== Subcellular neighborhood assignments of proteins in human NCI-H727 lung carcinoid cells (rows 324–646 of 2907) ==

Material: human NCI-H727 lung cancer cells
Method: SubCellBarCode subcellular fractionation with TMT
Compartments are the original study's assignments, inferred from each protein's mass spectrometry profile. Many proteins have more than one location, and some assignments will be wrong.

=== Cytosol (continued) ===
gene,accession,description,note
PSME1,Q06323,Proteasome activator complex subunit 1,
PSME4,Q14997,Proteasome activator complex subunit 4,
PSMF1,Q92530,Proteasome inhibitor PI31 subunit,
PTPDC1,A2A3K4,Protein tyrosine phosphatase domain-containing protein 1,
PYGM,P11217,"Glycogen phosphorylase, muscle form",
QARS,Q96AW5,glutamine--tRNA ligase,
R3HDM4,Q96D70,R3H domain-containing protein 4,annotated in UniProt as nucleus
RAB3GAP2,Q9H2M9,Rab3 GTPase-activating protein non-catalytic subunit,
RABGAP1,Q9Y3P9,Rab GTPase-activating protein 1,
RABGEF1,Q9UJ41,Rab5 GDP/GTP exchange factor,
RALGAPA1,Q6GYQ0,Ral GTPase-activating protein subunit alpha-1,
RALGAPA2,Q2PPJ7,Ral GTPase-activating protein subunit alpha-2,
RALGAPB,Q86X10,Ral GTPase-activating protein subunit beta,
RALGPS2,Q86X27,Ras-specific guanine nucleotide-releasing factor RalGPS2,
RASAL2,Q9UJF2,Ras GTPase-activating protein nGAP,
RASSF6,Q6ZTQ3,Ras association domain-containing protein 6,
RBAK-RBAKDN,A0A0A6YYG8,Protein RBAK-RBAKDN,
RCBTB1,Q8NDN9,RCC1 and BTB domain-containing protein 1,annotated in UniProt as nucleus
RCBTB2,O95199,RCC1 and BTB domain-containing protein 2,
RELB,Q01201,Transcription factor RelB,
REPS1,Q96D71,RalBP1-associated Eps domain-containing protein 1,annotated in UniProt as membrane and clathrin-coated pit
RGS6,P49758,Regulator of G-protein signaling 6,
RIC8A,Q9NPQ8,Chaperone Ric-8A,
RICTOR,Q6R327,Rapamycin-insensitive companion of mTOR,annotated in UniProt as cell membrane and endoplasmic reticulum
RILP,Q96NA2,Rab-interacting lysosomal protein,
RIN3,Q8TB24,Ras and Rab interactor 3,
RIOK2,Q9BVS4,Serine/threonine-protein kinase RIO2,
RIPK1,Q13546,Receptor-interacting serine/threonine-protein kinase 1,
RMND5A,Q9H871,E3 ubiquitin-protein transferase RMND5A,
RNF10,Q8N5U6,E3 ubiquitin-protein ligase RNF10,
ROGDI,Q9GZN7,Protein rogdi homolog,
RPAP2,Q8IXW5,Putative RNA polymerase II subunit B1 CTD phosphatase RPAP2,
RPS6KB1,P23443,Ribosomal protein S6 kinase beta-1,
RTKN2,Q8IZC4,Rhotekin-2,
RUFY3,Q7L099,Protein RUFY3,
RWDD2A,Q9UIY3,RWD domain-containing protein 2A,
S100A6,P06703,Protein S100-A6,
SAC3D1,A6NKF1,SAC3 domain-containing protein 1,
SARS,Q0VGA5,"Serine--tRNA ligase, cytoplasmic",
SCLT1,Q96NL6,Sodium channel and clathrin linker 1,
SEC23IP,Q9Y6Y8,SEC23-interacting protein,
SGK2,Q9HBY8,Serine/threonine-protein kinase Sgk2,
SH3BP5,O60239,SH3 domain-binding protein 5,
SH3GLB1,Q9Y371,Endophilin-B1,
SH3GLB2,Q9NR46,Endophilin-B2,
SHOC2,Q9UQ13,Leucine-rich repeat protein SHOC-2,
SHROOM4,Q9ULL8,Protein Shroom4,
SLC12A5,Q9H2X9,Solute carrier family 12 member 5,annotated in UniProt as cell membrane and cell projection
SMAD1,Q15797,Mothers against decapentaplegic homolog 1,
SMG1,Q96Q15,Serine/threonine-protein kinase SMG1,
SMG8,Q8ND04,Nonsense-mediated mRNA decay factor SMG8,
SNUPN,O95149,Snurportin-1,
SNX1,Q13596,Sorting nexin-1,annotated in UniProt as endosome membrane and Golgi
SNX10,Q9Y5X0,Sorting nexin-10,
SNX2,O60749,Sorting nexin-2,annotated in UniProt as early endosome membrane and cell projection
SNX5,Q9Y5X3,Sorting nexin-5,
SNX6,Q9UNH7,Sorting nexin-6,
SNX7,Q9UNH6,Sorting nexin-7,annotated in UniProt as early endosome membrane
SOS1,Q07889,Son of sevenless homolog 1,
SOWAHC,Q53LP3,Ankyrin repeat domain-containing protein SOWAHC,
SPTB,P11277,"Spectrin beta chain, erythrocytic",
SRGAP1,Q7Z6B7,SLIT-ROBO Rho GTPase-activating protein 1,
STAP2,Q9UGK3,Signal-transducing adaptor protein 2,
STK17A,Q9UEE5,Serine/threonine-protein kinase 17A,annotated in UniProt as nucleus
SULT1A1,P50225,Sulfotransferase 1A1,
SULT2B1,O00204,Sulfotransferase 2B1,
SYAP1,Q96A49,Synapse-associated protein 1,
SYK,P43405,Tyrosine-protein kinase SYK,
SZT2,Q5T011,KICSTOR complex protein SZT2,annotated in UniProt as lysosome and peroxisome
TANC2,Q9HCD6,Protein TANC2,annotated in UniProt as cell projection and dendritic spine
TANGO6,Q9C0B7,Transport and Golgi organization protein 6 homolog,annotated in UniProt as membrane
TAOK3,Q9H2K8,Serine/threonine-protein kinase TAO3,
TBC1D2,Q9BYX2,TBC1 domain family member 2A,
TBC1D25,Q3MII6,TBC1 domain family member 25,
TBC1D32,Q96NH3,Protein broad-minded,
TCHP,Q9BT92,Trichoplein keratin filament-binding protein,
TCP1,P17987,T-complex protein 1 subunit alpha,
TELO2,Q9Y4R8,Telomere length regulation protein TEL2 homolog,
TENM3,Q9P273,Teneurin-3,annotated in UniProt as cell membrane and cell projection
THADA,Q6YHU6,tRNA (32-2'-O)-methyltransferase regulator THADA,
THBS4,P35443,Thrombospondin-4,annotated in UniProt as endoplasmic reticulum and sarcoplasmic reticulum
TLN1,Q9Y490,Talin-1,
TMEM18,Q96B42,Transmembrane protein 18,
TMSB10,P63313,Thymosin beta-10,
TNK1,Q13470,Non-receptor tyrosine-protein kinase TNK1,
TNPO2,O14787,Transportin-2,
TNS3,Q68CZ2,Tensin-3,annotated in UniProt as cell junction and focal adhesion
TOGARAM1,Q9Y4F4,TOG array regulator of axonemal microtubules protein 1,
TPD52,P55327,Tumor protein D52,
TPD52L1,Q16890,Tumor protein D53,
TPD52L2,O43399,Tumor protein D54,
TPGS2,Q68CL5,Tubulin polyglutamylase complex subunit 2,
TRAF5,O00463,TNF receptor-associated factor 5,
TRAF7,Q6Q0C0,E3 ubiquitin-protein ligase TRAF7,
TRAPPC13,A5PLN9,Trafficking protein particle complex subunit 13,
TRAPPC3,O43617,Trafficking protein particle complex subunit 3,annotated in UniProt as Golgi and endoplasmic reticulum
TRAPPC6B,Q86SZ2,Trafficking protein particle complex subunit 6B,annotated in UniProt as Golgi and endoplasmic reticulum
TRIM26,Q12899,Tripartite motif-containing protein 26,
TRIM47,Q96LD4,E3 ubiquitin-protein ligase TRIM47,
TRIO,O75962,Triple functional domain protein,
TRMO,Q9BU70,tRNA (adenine(37)-N6)-methyltransferase,
TSC2,P49815,Tuberin,
TSTD1,Q8NFU3,Thiosulfate:glutathione sulfurtransferase,
TTC12,Q9H892,Tetratricopeptide repeat protein 12,
TTC21B,Q7Z4L5,Tetratricopeptide repeat protein 21B,
TTC26,L8EC83,Alternative protein TTC26,
TTC39A,Q5SRH9,Tetratricopeptide repeat protein 39A,
TTI1,O43156,TELO2-interacting protein 1 homolog,
TTI2,Q6NXR4,TELO2-interacting protein 2,
TTLL4,Q14679,Tubulin monoglutamylase TTLL4,
TTPAL,Q9BTX7,Alpha-tocopherol transfer protein-like,
TUBA8,Q9NY65,Tubulin alpha-8 chain,
TUBB1,Q9H4B7,Tubulin beta-1 chain,
TUBB6,Q9BUF5,Tubulin beta-6 chain,
TUBD1,Q9UJT1,Tubulin delta chain,
TUBG1,P23258,Tubulin gamma-1 chain,
TUBG2,Q9NRH3,Tubulin gamma-2 chain,
TUBGCP2,Q9BSJ2,Gamma-tubulin complex component 2,
TUBGCP3,Q96CW5,Gamma-tubulin complex component 3,
TUBGCP4,Q9UGJ1,Gamma-tubulin complex component 4,
TUBGCP5,Q96RT8,Gamma-tubulin complex component 5,
TUBGCP6,Q96RT7,Gamma-tubulin complex component 6,
TUSC2,O75896,Tumor suppressor candidate 2,
TXNDC9,O14530,Thioredoxin domain-containing protein 9,
UBAP1,Q9NZ09,Ubiquitin-associated protein 1,
UBE2D2,P62837,Ubiquitin-conjugating enzyme E2 D2,
UBE2Z,Q9H832,Ubiquitin-conjugating enzyme E2 Z,
UBE3B,Q7Z3V4,Ubiquitin-protein ligase E3B,annotated in UniProt as postsynaptic density
UBE3C,Q15386,Ubiquitin-protein ligase E3C,
UBE3D,Q7Z6J8,E3 ubiquitin-protein ligase E3D,
UBR4,Q5T4S7,E3 ubiquitin-protein ligase UBR4,
UBXN6,Q9BZV1,UBX domain-containing protein 6,
UEVLD,Q8IX04,Ubiquitin-conjugating enzyme E2 variant 3,
USP40,Q9NVE5,Ubiquitin carboxyl-terminal hydrolase 40,
USP6,P35125,Ubiquitin carboxyl-terminal hydrolase 6,
USP9Y,O00507,Ubiquitin carboxyl-terminal hydrolase 9Y,
UVRAG,Q9P2Y5,UV radiation resistance-associated gene protein,
UXT,Q9UBK9,Protein UXT,
VGLL3,A8MV65,Transcription cofactor vestigial-like protein 3,annotated in UniProt as nucleus
VIL1,P09327,Villin-1,
VPS28,Q9UK41,Vacuolar protein sorting-associated protein 28 homolog,annotated in UniProt as cell membrane and late endosome membrane
VPS37A,Q8NEZ2,Vacuolar protein sorting-associated protein 37A,annotated in UniProt as late endosome membrane and nucleus
VPS4A,Q9UN37,Vacuolar protein sorting-associated protein 4A,
VPS50,Q96JG6,Syndetin,annotated in UniProt as recycling endosome and membrane
VPS51,Q9UID3,Vacuolar protein sorting-associated protein 51 homolog,annotated in UniProt as Golgi and recycling endosome
VPS52,Q8N1B4,Vacuolar protein sorting-associated protein 52 homolog,annotated in UniProt as Golgi and endosome membrane
VPS53,Q5VIR6,Vacuolar protein sorting-associated protein 53 homolog,annotated in UniProt as Golgi and endosome membrane
WASHC5,Q12768,WASH complex subunit 5,
WDFY3,Q8IZQ1,WD repeat and FYVE domain-containing protein 3,
WDFY4,Q6ZS81,WD repeat- and FYVE domain-containing protein 4,annotated in UniProt as early endosome and endoplasmic reticulum
WDR35,Q9P2L0,WD repeat-containing protein 35,
WDR54,Q9H977,WD repeat-containing protein 54,
WDR6,Q9NNW5,tRNA (34-2'-O)-methyltransferase regulator WDR6,
WDR7,Q9Y4E6,WD repeat-containing protein 7,
WDTC1,Q8N5D0,WD and tetratricopeptide repeats protein 1,
XPO7,Q9UIA9,Exportin-7,
ZC3H12A,Q5D1E8,Endoribonuclease ZC3H12A,
ZFYVE28,Q9HCC9,Lateral signaling target protein 2 homolog,
ZNF277,Q9NRM2,Zinc finger protein 277,annotated in UniProt as nucleus
ZNFX1,Q9P2E3,NFX1-type zinc finger-containing protein 1,
ZNHIT2,Q9UHR6,Zinc finger HIT domain-containing protein 2,
ZZEF1,O43149,Zinc finger ZZ-type and EF-hand domain-containing protein 1,

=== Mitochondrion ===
symbol,accession,description,note
ABCB10,Q9NRK6,"ATP-binding cassette sub-family B member 10, mitochondrial",
ABCB7,O75027,"Iron-sulfur clusters transporter ABCB7, mitochondrial",
ABCB8,Q9NUT2,Mitochondrial potassium channel ATP-binding subunit,
ACAD10,Q6JQN1,Acyl-CoA dehydrogenase family member 10,
ACAD9,Q9H845,"Complex I assembly factor ACAD9, mitochondrial",
ACAT1,P24752,"Acetyl-CoA acetyltransferase, mitochondrial",
ADCK1,Q86TW2,AarF domain-containing protein kinase 1,
ADCK5,Q3MIX3,Uncharacterized aarF domain-containing protein kinase 5,annotated in UniProt as membrane
AFAP1L1,Q8TED9,Actin filament-associated protein 1-like 1,annotated in UniProt as cytoplasm and cell projection
AFG1L,Q8WV93,AFG1-like ATPase,
AFG3L2,Q9Y4W6,Mitochondrial inner membrane m-AAA protease component AFG3L2,
AGK,Q53H12,"Acylglycerol kinase, mitochondrial",
AGPAT5,Q9NUQ2,1-acyl-sn-glycerol-3-phosphate acyltransferase epsilon,
AK3,Q9UIJ7,"GTP:AMP phosphotransferase AK3, mitochondrial",
AK4,P27144,"Adenylate kinase 4, mitochondrial",
AKAP1,Q92667,"A-kinase anchor protein 1, mitochondrial",
AKAP5,P24588,A-kinase anchor protein 5,annotated in UniProt as postsynaptic recycling endosome membrane and cell projection
ALDH4A1,P30038,"Delta-1-pyrroline-5-carboxylate dehydrogenase, mitochondrial",
APOO,Q9BUR5,MICOS complex subunit MIC26,
APOOL,Q6UXV4,MICOS complex subunit MIC27,
ARL8A,Q96BM9,ADP-ribosylation factor-like protein 8A,annotated in UniProt as late endosome membrane and lysosome
ARMC1,Q9NVT9,Armadillo repeat-containing protein 1,
ARMC10,Q8N2F6,Armadillo repeat-containing protein 10,
ARMCX3,Q9UH62,Armadillo repeat-containing X-linked protein 3,
ASAH1,Q13510,Acid ceramidase,annotated in UniProt as lysosome and secreted
ATAD1,Q8NBU5,Outer mitochondrial transmembrane helix translocase,
ATAD3A,Q9NVI7,ATPase family AAA domain-containing protein 3A,
ATAD3B,Q5T9A4,ATPase family AAA domain-containing protein 3B,
ATP5B,Q0QEN7,ATP synthase subunit beta,
ATP5H,A0PJH2,ATP5H protein,
BAK1,Q16611,Bcl-2 homologous antagonist/killer,
BCL2L1,Q07817,Bcl-2-like protein 1,
BCL2L13,Q9BXK5,Bcl-2-like protein 13,
BCS1L,Q9Y276,Mitochondrial chaperone BCS1,
BDH1,Q02338,"D-beta-hydroxybutyrate dehydrogenase, mitochondrial",
BNIP3,Q12983,BCL2/adenovirus E1B 19 kDa protein-interacting protein 3,
BNIP3L,O60238,BCL2/adenovirus E1B 19 kDa protein-interacting protein 3-like,
C1QBP,Q07021,"Complement component 1 Q subcomponent-binding protein, mitochondrial",
C1orf159,Q96HA4,Uncharacterized protein C1orf159,annotated in UniProt as membrane
C3orf33,Q6P1S2,Protein C3orf33,annotated in UniProt as membrane and secreted
CADM1,Q9BY67,Cell adhesion molecule 1,annotated in UniProt as cell membrane and synapse
CAMKV,Q8NCB2,CaM kinase-like vesicle-associated protein,annotated in UniProt as cell membrane and cytoplasmic vesicle membrane
CARD19,Q96LW7,Caspase recruitment domain-containing protein 19,
CCDC127,Q96BQ5,Coiled-coil domain-containing protein 127,
CCDC51,Q96ER9,Mitochondrial potassium channel,
CCDC90B,Q9GZT6,"Coiled-coil domain-containing protein 90B, mitochondrial",
CCSAP,Q6IQ19,"Centriole, cilia and spindle-associated protein",annotated in UniProt as cytoplasm and cytoskeleton
CEBPZOS,A8MTT3,Protein CEBPZOS,
CEP120,Q8N960,Centrosomal protein of 120 kDa,annotated in UniProt as cytoplasm and cytoskeleton
CEP128,Q6ZU80,Centrosomal protein of 128 kDa,annotated in UniProt as cytoplasm and cytoskeleton
CEP152,O94986,Centrosomal protein of 152 kDa,annotated in UniProt as cytoplasm and cytoskeleton
CEP164,Q9UPV0,Centrosomal protein of 164 kDa,annotated in UniProt as cytoplasm and cytoskeleton
CEP57,Q86XR8,Centrosomal protein of 57 kDa,annotated in UniProt as nucleus and cytoplasm
CEP63,Q96MT8,Centrosomal protein of 63 kDa,annotated in UniProt as cytoplasm and cytoskeleton
CEP68,Q76N32,Centrosomal protein of 68 kDa,annotated in UniProt as cytoplasm and cytoskeleton
CEP70,Q8NHQ1,Centrosomal protein of 70 kDa,annotated in UniProt as cytoplasm and cytoskeleton
CEP95,Q96GE4,Centrosomal protein of 95 kDa,annotated in UniProt as cytoplasm and cytoskeleton
CHCHD3,Q9NX63,MICOS complex subunit MIC19,
CHCHD4,Q8N4Q1,Mitochondrial intermembrane space import and assembly protein 40,
CHCHD6,Q9BRQ6,MICOS complex subunit MIC25,
CHDH,Q8NE62,"Choline dehydrogenase, mitochondrial",
CHIC2,Q9UKJ5,Cysteine-rich hydrophobic domain-containing protein 2,annotated in UniProt as cell membrane and cytoplasmic vesicle
CISD1,Q9NZ45,CDGSH iron-sulfur domain-containing protein 1,
CLMP,Q9H6B4,CXADR-like membrane protein,annotated in UniProt as cell junction and tight junction
CLYBL,Q8N0X4,"Citramalyl-CoA lyase, mitochondrial",
CMC2,Q9NRP2,COX assembly mitochondrial protein 2 homolog,
COA1,Q9GZY4,Cytochrome c oxidase assembly factor 1 homolog,
COA3,Q9Y2R0,"Cytochrome c oxidase assembly factor 3 homolog, mitochondrial",
COMTD1,Q86VU5,Catechol O-methyltransferase domain-containing protein 1,annotated in UniProt as membrane
COQ2,Q96H96,"4-hydroxybenzoate polyprenyltransferase, mitochondrial",
COX10,Q12887,"Protoheme IX farnesyltransferase, mitochondrial",
COX11,Q9Y6N1,"Cytochrome c oxidase assembly protein COX11, mitochondrial",
COX15,Q7KZN9,Heme A synthase COX15,
COX18,Q8N8Q8,"Cytochrome c oxidase assembly protein COX18, mitochondrial",
COX20,Q5RI15,"Cytochrome c oxidase assembly protein COX20, mitochondrial",
COX4I1,P13073,"Cytochrome c oxidase subunit 4 isoform 1, mitochondrial",
COX5A,P20674,"Cytochrome c oxidase subunit 5A, mitochondrial",
COX5B,P10606,"Cytochrome c oxidase subunit 5B, mitochondrial",
COX6B1,P14854,Cytochrome c oxidase subunit 6B1,
COX6C,P09669,Cytochrome c oxidase subunit 6C,
COX7A2,P14406,"Cytochrome c oxidase subunit 7A2, mitochondrial",
COX7A2L,O14548,"Cytochrome c oxidase subunit 7A2-like, mitochondrial",
COX7B,P24311,"Cytochrome c oxidase subunit 7B, mitochondrial",
CPT1A,P50416,"Carnitine O-palmitoyltransferase 1, liver isoform",
CRLS1,Q9UJA2,Cardiolipin synthase (CMP-forming),
CSF2RA,P15509,Granulocyte-macrophage colony-stimulating factor receptor subunit alpha,annotated in UniProt as cell membrane and secreted
CTNND1,O60716,Catenin delta-1,annotated in UniProt as cell junction and adherens junction
CYB5R1,Q9UHQ9,NADH-cytochrome b5 reductase 1,annotated in UniProt as membrane
CYC1,P08574,"Cytochrome c1, heme protein, mitochondrial",
DHODH,Q02127,"Dihydroorotate dehydrogenase (quinone), mitochondrial",
DHRS2,Q13268,"Dehydrogenase/reductase SDR family member 2, mitochondrial",
DLG1,Q12959,Disks large homolog 1,annotated in UniProt as cell membrane and basolateral cell membrane
DMAC2,Q9NW81,Distal membrane-arm assembly complex protein 2,
DNAJC11,Q9NVH1,DnaJ homolog subfamily C member 11,
DNAJC19,Q96DA6,Mitochondrial import inner membrane translocase subunit TIM14,
DNAJC28,Q9NX36,DnaJ homolog subfamily C member 28,
DNAJC30,Q96LL9,"DnaJ homolog subfamily C member 30, mitochondrial",
DNAJC4,Q9NNZ3,DnaJ homolog subfamily C member 4,annotated in UniProt as membrane
ECSIT,Q9BQ95,"Evolutionarily conserved signaling intermediate in Toll pathway, mitochondrial",
EFNB2,P52799,Ephrin-B2,annotated in UniProt as cell membrane and cell junction
EPB41,P11171,Protein 4.1,annotated in UniProt as cytoplasm and cytoskeleton
EPB41L1,Q9H4G0,Band 4.1-like protein 1,annotated in UniProt as cytoplasm and cytoskeleton
EPB41L2,O43491,Band 4.1-like protein 2,annotated in UniProt as cytoplasm and cytoskeleton
EPN3,Q9H201,Epsin-3,annotated in UniProt as cytoplasm and perinuclear region
ERBIN,Q96RT1,Erbin,annotated in UniProt as cell junction and hemidesmosome
ETFA,P13804,"Electron transfer flavoprotein subunit alpha, mitochondrial",
ETFBKMT,Q8IXQ9,Electron transfer flavoprotein beta subunit lysine methyltransferase,
ETFDH,Q16134,"Electron transfer flavoprotein-ubiquinone oxidoreductase, mitochondrial",
ETFRF1,Q6IPR1,Electron transfer flavoprotein regulatory factor 1,
EWSR1,Q01844,RNA-binding protein EWS,annotated in UniProt as nucleus and cytoplasm
EXD2,Q9NVH0,Exonuclease 3'-5' domain-containing protein 2,
EXOG,Q9Y2C4,"Nuclease EXOG, mitochondrial",
FAM162A,Q96A26,Protein FAM162A,
FAM210A,Q96ND0,Protein FAM210A,
FASTKD5,Q7L8L6,"FAST kinase domain-containing protein 5, mitochondrial",
FAXC,Q5TGI0,Failed axon connections homolog,annotated in UniProt as membrane
FBXL4,Q9UKA2,F-box/LRR-repeat protein 4,
FIS1,Q9Y3D6,Mitochondrial fission 1 protein,
FOXRED1,Q96CU9,FAD-dependent oxidoreductase domain-containing protein 1,
FUNDC1,Q8IVP5,FUN14 domain-containing protein 1,
FUNDC2,Q9BWH2,FUN14 domain-containing protein 2,
GAP43,P17677,Neuromodulin,annotated in UniProt as cell membrane and cell projection
GCSH,P23434,"Glycine cleavage system H protein, mitochondrial",
GDAP1,Q8TB36,Ganglioside-induced differentiation-associated protein 1,
GHITM,Q9H3K2,Growth hormone-inducible transmembrane protein,
GK2,Q14410,Glycerol kinase 2,
GM2A,P17900,Ganglioside GM2 activator,annotated in UniProt as lysosome
GPAM,Q9HCL2,"Glycerol-3-phosphate acyltransferase 1, mitochondrial",
GPAT2,Q6NUI2,"Glycerol-3-phosphate acyltransferase 2, mitochondrial",
GPD2,P43304,"Glycerol-3-phosphate dehydrogenase, mitochondrial",
GRPEL2,Q8TAA5,"GrpE protein homolog 2, mitochondrial",
GTPBP8,Q8N3Z3,GTP-binding protein 8,
GUF1,Q8N442,"Translation factor GUF1, mitochondrial",
HCCS,P53701,Holocytochrome c-type synthase,
HGFAC,Q04756,Hepatocyte growth factor activator serine protease,annotated in UniProt as secreted
HIBADH,P31937,"3-hydroxyisobutyrate dehydrogenase, mitochondrial",
HIP1,O00291,Huntingtin-interacting protein 1,annotated in UniProt as cytoplasm and nucleus
HKDC1,Q2TB90,Hexokinase HKDC1,
HSD17B10,Q99714,3-hydroxyacyl-CoA dehydrogenase type-2,
HSDL1,Q3SXM5,Inactive hydroxysteroid dehydrogenase-like protein 1,
HSPE1,P61604,"10 kDa heat shock protein, mitochondrial",
IBA57,Q5T440,"Iron-sulfur cluster assembly factor IBA57, mitochondrial",
IMMP1L,Q96LU5,Mitochondrial inner membrane protease subunit 1,
IMMP2L,Q96T52,Mitochondrial inner membrane protease subunit 2,
IMMT,Q16891,MICOS complex subunit MIC60,
INA,Q16352,Alpha-internexin,
KDF1,Q8NAX2,Keratinocyte differentiation factor 1,annotated in UniProt as cytoplasm and cell junction
KMO,O15229,Kynurenine 3-monooxygenase,
LETM1,O95202,Mitochondrial proton/calcium exchanger protein,
LETMD1,Q6P1Q0,LETM1 domain-containing protein 1,
LMO7,Q8WWI1,LIM domain only protein 7,
LYRM1,O43325,LYR motif-containing protein 1,annotated in UniProt as nucleus
LYRM2,Q9NU23,LYR motif-containing protein 2,
LYRM7,Q5U5X0,Complex III assembly factor LYRM7,
MAIP1,Q8WWC4,"m-AAA protease-interacting protein 1, mitochondrial",
MAOA,P21397,Amine oxidase [flavin-containing] A,
MAVS,Q7Z434,Mitochondrial antiviral-signaling protein,
MCU,Q8NE86,"Calcium uniporter protein, mitochondrial",
MCUB,Q9NWR8,"Calcium uniporter regulatory subunit MCUb, mitochondrial",
MCUR1,Q96AQ8,Mitochondrial calcium uniporter regulator 1,
MDM1,Q8TC05,Nuclear protein MDM1,annotated in UniProt as nucleus and cytoplasm